Title: LETM1 domain containing 1 (letmd1), Danio rerio [A0A8M6YVW3]

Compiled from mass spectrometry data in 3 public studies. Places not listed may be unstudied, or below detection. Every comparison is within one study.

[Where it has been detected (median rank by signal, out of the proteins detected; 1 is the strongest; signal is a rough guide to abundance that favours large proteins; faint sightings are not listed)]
- PAC2 cells  #3200 of 6400 (1 study)
- ventricle  #3400 of 5000 (1 study)
- atrium  #3600 of 5300 (1 study)
- embryo  #4400 of 7700 (1 study)